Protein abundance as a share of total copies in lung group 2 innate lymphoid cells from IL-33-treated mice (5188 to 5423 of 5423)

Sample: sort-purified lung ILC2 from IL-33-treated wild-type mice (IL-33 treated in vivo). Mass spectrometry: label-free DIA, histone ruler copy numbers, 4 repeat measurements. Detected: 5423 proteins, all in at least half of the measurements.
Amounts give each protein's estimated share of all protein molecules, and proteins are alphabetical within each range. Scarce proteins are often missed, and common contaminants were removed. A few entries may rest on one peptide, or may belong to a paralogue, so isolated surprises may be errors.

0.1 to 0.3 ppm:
{"gene_name": "Abca7", "protein_id": "Q91V24"}
{"gene_name": "Abcb1b", "protein_id": "P06795"}
{"gene_name": "Actr6", "protein_id": "Q9D864"}
{"gene_name": "Adam17", "protein_id": "Q9Z0F8"}
{"gene_name": "Adat1", "protein_id": "Q9JHI2"}
{"gene_name": "Adnp2", "protein_id": "Q8CHC8"}
{"gene_name": "Aff4", "protein_id": "Q9ESC8"}
{"gene_name": "Agap3", "protein_id": "Q8VHH5"}
{"gene_name": "Ankrd28", "protein_id": "Q505D1"}
{"gene_name": "Aplp2", "protein_id": "Q06335"}
{"gene_name": "Arhgap10", "protein_id": "Q6Y5D8"}
{"gene_name": "Arsa", "protein_id": "P50428"}
{"gene_name": "Bltp3b", "protein_id": "A2RSJ4"}
{"gene_name": "Bscl2", "protein_id": "Q9Z2E9"}
{"gene_name": "Casp2", "protein_id": "P29594"}
{"gene_name": "Cdca8", "protein_id": "Q8BHX3"}
{"gene_name": "Cdkal1", "protein_id": "Q91WE6"}
{"gene_name": "Cenpi", "protein_id": "Q8K1K4"}
{"gene_name": "Cers6", "protein_id": "Q8C172"}
{"gene_name": "Clk1", "protein_id": "P22518"}
{"gene_name": "Cnot4", "protein_id": "Q8BT14"}
{"gene_name": "Crocc", "protein_id": "Q8CJ40"}
{"gene_name": "Cysltr1", "protein_id": "Q99JA4"}
{"gene_name": "Dcaf11", "protein_id": "Q91VU6"}
{"gene_name": "Decr2", "protein_id": "Q9WV68"}
{"gene_name": "Dhx34", "protein_id": "Q9DBV3"}
{"gene_name": "Dop1b", "protein_id": "Q3UHQ6"}
{"gene_name": "Dpy30", "protein_id": "Q99LT0"}
{"gene_name": "Drosha", "protein_id": "Q5HZJ0"}
{"gene_name": "Fam169b", "protein_id": "Q8CHT6"}
{"gene_name": "Fgb", "protein_id": "Q8K0E8"}
{"gene_name": "Filip1l", "protein_id": "Q6P6L0"}
{"gene_name": "Fuca2", "protein_id": "Q99KR8"}
{"gene_name": "Galnt6", "protein_id": "Q8C7U7"}
{"gene_name": "Gcc2", "protein_id": "Q8CHG3"}
{"gene_name": "Golgb1", "protein_id": "E9PVZ8"}
{"gene_name": "Gpr89", "protein_id": "Q8BS95"}
{"gene_name": "Gstcd", "protein_id": "Q5RL51"}
{"gene_name": "Haspin", "protein_id": "Q9Z0R0"}
{"gene_name": "Hps5", "protein_id": "P59438"}
{"gene_name": "Ifih1", "protein_id": "Q8R5F7"}
{"gene_name": "Igfals", "protein_id": "P70389"}
{"gene_name": "Ikbke", "protein_id": "Q9R0T8"}
{"gene_name": "Itfg1", "protein_id": "Q99KW9"}
{"gene_name": "Itpkb", "protein_id": "B2RXC2"}
{"gene_name": "Itpripl1", "protein_id": "A2ASA8"}
{"gene_name": "Jmjd1c", "protein_id": "Q69ZK6"}
{"gene_name": "Kctd10", "protein_id": "Q922M3"}
{"gene_name": "Kif1b", "protein_id": "Q60575"}
{"gene_name": "L2hgdh", "protein_id": "Q91YP0"}
{"gene_name": "Llgl1", "protein_id": "Q80Y17"}
{"gene_name": "Lnx2", "protein_id": "Q91XL2"}
{"gene_name": "Lrrc14", "protein_id": "Q8VC16"}
{"gene_name": "Mcur1", "protein_id": "Q9CXD6"}
{"gene_name": "Mmp25", "protein_id": "Q3U435"}
{"gene_name": "Mon1b", "protein_id": "Q8BMQ8"}
{"gene_name": "mt-Nd3", "protein_id": "P03899"}
{"gene_name": "Myh13", "protein_id": "B1AR69"}
{"gene_name": "Mynn", "protein_id": "Q99MD8"}
{"gene_name": "Ogfod1", "protein_id": "Q3U0K8"}
{"gene_name": "Otud7b", "protein_id": "B2RUR8"}
{"gene_name": "Panx1", "protein_id": "Q9JIP4"}
{"gene_name": "Parva/Parvb", "protein_id": "Q9EPC1"}
{"gene_name": "Patl1", "protein_id": "Q3TC46"}
{"gene_name": "Pex1", "protein_id": "Q5BL07"}
{"gene_name": "Phf20l1", "protein_id": "Q8CCJ9"}
{"gene_name": "Pik3ca", "protein_id": "P42337"}
{"gene_name": "Plxna1", "protein_id": "P70206"}
{"gene_name": "Pms2", "protein_id": "P54279"}
{"gene_name": "Pole", "protein_id": "Q9WVF7"}
{"gene_name": "Poll", "protein_id": "Q9QXE2"}
{"gene_name": "Polr3a", "protein_id": "B2RXC6"}
{"gene_name": "Prkce", "protein_id": "P16054"}
{"gene_name": "Psen2", "protein_id": "Q61144"}
{"gene_name": "Relch", "protein_id": "Q148V7"}
{"gene_name": "Rft1", "protein_id": "Q8C3B8"}
{"gene_name": "Setd2", "protein_id": "E9Q5F9"}
{"gene_name": "Sftpb", "protein_id": "P50405"}
{"gene_name": "Sh2b1", "protein_id": "Q91ZM2"}
{"gene_name": "Slc26a2", "protein_id": "Q62273"}
{"gene_name": "Slc35a1", "protein_id": "Q61420"}
{"gene_name": "Slc43a2", "protein_id": "Q8CGA3"}
{"gene_name": "Spen", "protein_id": "Q62504"}
{"gene_name": "Srfbp1", "protein_id": "Q9CZ91"}
{"gene_name": "Tab2", "protein_id": "Q99K90"}
{"gene_name": "Taf2", "protein_id": "Q8C176"}
{"gene_name": "Tank", "protein_id": "P70347"}
{"gene_name": "Tbc1d2", "protein_id": "B1AVH7"}
{"gene_name": "Tfpt", "protein_id": "Q3U1J1"}
{"gene_name": "Tnfrsf1b", "protein_id": "P25119"}
{"gene_name": "Trip11", "protein_id": "E9Q512"}
{"gene_name": "Tsc2", "protein_id": "Q61037"}
{"gene_name": "Tsc22d2", "protein_id": "E9Q7M2"}
{"gene_name": "Tspyl1", "protein_id": "O88852"}
{"gene_name": "Txndc15", "protein_id": "Q6P6J9"}
{"gene_name": "Unk", "protein_id": "Q8BL48"}
{"gene_name": "Usp18", "protein_id": "Q9WTV6"}
{"gene_name": "Usp34", "protein_id": "Q6ZQ93"}
{"gene_name": "Usp38", "protein_id": "Q8BW70"}
{"gene_name": "Vps41", "protein_id": "Q5KU39"}
{"gene_name": "Wwp2", "protein_id": "Q9DBH0"}
{"gene_name": "Zbtb7b", "protein_id": "Q64321"}
{"gene_name": "Zfp2/Znf182", "protein_id": "P08043"}
{"gene_name": "Zfyve1", "protein_id": "Q810J8"}
{"gene_name": "Zmym4", "protein_id": "A2A791"}

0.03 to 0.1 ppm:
{"gene": "Ankib1", "protein_id": "Q6ZPS6"}
{"gene": "Ankrd54", "protein_id": "Q91WK7"}
{"gene": "Ar", "protein_id": "P19091"}
{"gene": "Asb3", "protein_id": "Q9WV72"}
{"gene": "Asph", "protein_id": "Q8BSY0"}
{"gene": "Asxl2", "protein_id": "Q8BZ32"}
{"gene": "Atad5", "protein_id": "Q4QY64"}
{"gene": "Bicra", "protein_id": "F8VPZ9"}
{"gene": "Cabin1", "protein_id": "G3X8Q1"}
{"gene": "Cep120", "protein_id": "Q7TSG1"}
{"gene": "Cep135", "protein_id": "Q6P5D4"}
{"gene": "Cep152", "protein_id": "A2AUM9"}
{"gene": "Cic", "protein_id": "Q924A2"}
{"gene": "Clk4", "protein_id": "O35493"}
{"gene": "Cntrob", "protein_id": "Q8CB62"}
{"gene": "Col6a3", "protein_id": "A0A087WS16"}
{"gene": "Cpd", "protein_id": "O89001"}
{"gene": "Daglb", "protein_id": "Q91WC9"}
{"gene": "Dcp1b", "protein_id": "Q3U564"}
{"gene": "Ddb2", "protein_id": "Q99J79"}
{"gene": "Dicer1", "protein_id": "Q8R418"}
{"gene": "Esrra", "protein_id": "O08580"}
{"gene": "Exd2", "protein_id": "Q8VEG4"}
{"gene": "Fam91a1", "protein_id": "Q3UVG3"}
{"gene": "Fbn1", "protein_id": "Q61554"}
{"gene": "Fbxl6", "protein_id": "Q9QXW0"}
{"gene": "Fes", "protein_id": "P16879"}
{"gene": "Galnt10", "protein_id": "Q6P9S7"}
{"gene": "Golph3l", "protein_id": "Q8R088"}
{"gene": "Gon4l", "protein_id": "Q9DB00"}
{"gene": "Gpatch2l", "protein_id": "Q6PE65"}
{"gene": "Gtpbp10", "protein_id": "Q8K013"}
{"gene": "Hmg20b", "protein_id": "Q9Z104"}
{"gene": "Hps6", "protein_id": "Q8BLY7"}
{"gene": "Il18r1", "protein_id": "Q61098"}
{"gene": "Incenp", "protein_id": "Q9WU62"}
{"gene": "Inppl1", "protein_id": "Q6P549"}
{"gene": "Ipo13", "protein_id": "Q8K0C1"}
{"gene": "Kiaa0319l", "protein_id": "Q8K135"}
{"gene": "Kmt2d", "protein_id": "Q6PDK2"}
{"gene": "Lrrc58", "protein_id": "Q3UGP9"}
{"gene": "Man1b1", "protein_id": "A2AJ15"}
{"gene": "Mbtd1", "protein_id": "Q6P5G3"}
{"gene": "Mcam", "protein_id": "Q8R2Y2"}
{"gene": "Mfsd6", "protein_id": "Q8CBH5"}
{"gene": "Mlxip", "protein_id": "Q2VPU4"}
{"gene": "Mocs1", "protein_id": "Q5RKZ7"}
{"gene": "Mroh1", "protein_id": "E0CZ22"}
{"gene": "Myh2", "protein_id": "G3UW82"}
{"gene": "Ncoa6", "protein_id": "Q9JL19"}
{"gene": "Ncoa7", "protein_id": "Q6DFV7"}
{"gene": "Nfxl1", "protein_id": "E9Q8I7"}
{"gene": "Nin", "protein_id": "Q61043"}
{"gene": "Nsd1", "protein_id": "O88491"}
{"gene": "Paat", "protein_id": "Q9D2Q3"}
{"gene": "Pakap", "protein_id": "O54931"}
{"gene": "Peak1", "protein_id": "Q69Z38"}
{"gene": "Pex6", "protein_id": "Q99LC9"}
{"gene": "Phactr4", "protein_id": "Q501J7"}
{"gene": "Phf21a", "protein_id": "Q6ZPK0"}
{"gene": "Pi4kb", "protein_id": "Q8BKC8"}
{"gene": "Pigo", "protein_id": "Q9JJI6"}
{"gene": "Poglut3", "protein_id": "G5E897"}
{"gene": "Prdm2", "protein_id": "A2A7B5"}
{"gene": "Ptpn13", "protein_id": "Q64512"}
{"gene": "R3hcc1", "protein_id": "Q8BSI6"}
{"gene": "Radx", "protein_id": "Q8C779"}
{"gene": "Ralbp1", "protein_id": "Q62172"}
{"gene": "Rgs19", "protein_id": "Q9CX84"}
{"gene": "Rtp4", "protein_id": "Q9ER80"}
{"gene": "Satb1", "protein_id": "Q60611"}
{"gene": "Serpinh1", "protein_id": "P19324"}
{"gene": "Sidt1", "protein_id": "Q6AXF6"}
{"gene": "Sirt3", "protein_id": "Q8R104"}
{"gene": "Slc1a4", "protein_id": "O35874"}
{"gene": "Slc44a1", "protein_id": "Q6X893"}
{"gene": "Smg1", "protein_id": "Q8BKX6"}
{"gene": "Sorbs1", "protein_id": "Q62417"}
{"gene": "Srgap3", "protein_id": "Q812A2"}
{"gene": "Ssh2", "protein_id": "Q5SW75"}
{"gene": "Stk11ip", "protein_id": "Q3TAA7"}
{"gene": "Taf1c", "protein_id": "Q6PDZ2"}
{"gene": "Thada", "protein_id": "A8C756"}
{"gene": "Tmem38b", "protein_id": "Q9DAV9"}
{"gene": "Tnnt3", "protein_id": "Q9QZ47"}
{"gene": "Tonsl", "protein_id": "Q6NZL6"}
{"gene": "Trio", "protein_id": "Q0KL02"}
{"gene": "Trnau1ap", "protein_id": "Q80VC6"}
{"gene": "Ttc27", "protein_id": "Q8CD92"}
{"gene": "Tti1", "protein_id": "Q91V83"}
{"gene": "Tubgcp5", "protein_id": "Q8BKN5"}
{"gene": "Ubl7", "protein_id": "Q91W67"}
{"gene": "Ubn1", "protein_id": "Q4G0F8"}
{"gene": "Ulk3", "protein_id": "Q3U3Q1"}
{"gene": "Wdr59", "protein_id": "Q8C0M0"}
{"gene": "Zbtb11", "protein_id": "G5E8B9"}
{"gene": "Zfpm1", "protein_id": "O35615"}
{"gene": "Zfyve16", "protein_id": "Q80U44"}
{"gene": "Zhx2", "protein_id": "Q8C0C0"}
{"gene": "Znf598", "protein_id": "Q80YR4"}
{"gene": "Znf668", "protein_id": "Q8K2R5"}

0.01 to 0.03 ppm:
{"gene_name": "Akap11", "accession": "E9Q777"}
{"gene_name": "Anks1a", "accession": "P59672"}
{"gene_name": "Ap4b1", "accession": "Q9WV76"}
{"gene_name": "Arap2", "accession": "Q8BZ05"}
{"gene_name": "Atp2a1", "accession": "Q8R429"}
{"gene_name": "Camlg", "accession": "P49070"}
{"gene_name": "Cpeb4", "accession": "Q7TN98"}
{"gene_name": "Eif2ak4", "accession": "Q9QZ05"}
{"gene_name": "Fastkd5", "accession": "Q7TMV3"}
{"gene_name": "Fbxl18", "accession": "E9PYR1"}
{"gene_name": "Heca", "accession": "Q3V1N5"}
{"gene_name": "Micall1", "accession": "Q8BGT6"}
{"gene_name": "Ndor1", "accession": "A2AI05"}
{"gene_name": "Nlrc5", "accession": "C3VPR6"}
{"gene_name": "Nrip1", "accession": "Q8CBD1"}
{"gene_name": "Prr12", "accession": "E9PYL2"}
{"gene_name": "Sh3rf1", "accession": "Q69ZI1"}
{"gene_name": "Sipa1l1", "accession": "Q8C0T5"}
{"gene_name": "Tango6", "accession": "Q8C3S2"}
{"gene_name": "Tfdp2", "accession": "Q64163"}
{"gene_name": "Trps1", "accession": "Q925H1"}
{"gene_name": "Tsc1", "accession": "Q9EP53"}
{"gene_name": "Usp36", "accession": "B1AQJ2"}
{"gene_name": "Zmiz2", "accession": "Q8CIE2"}

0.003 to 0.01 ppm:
{"gene": "Aig1", "accession": "Q9D8B1"}
{"gene": "Hectd4", "accession": "E9Q2E4"}
{"gene": "Map3k4", "accession": "O08648"}
{"gene": "Pik3c2a", "accession": "Q61194"}
{"gene": "Zfyve26", "accession": "Q5DU37"}

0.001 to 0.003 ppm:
{"gene_name": "Dop1a", "accession": "Q8BL99"}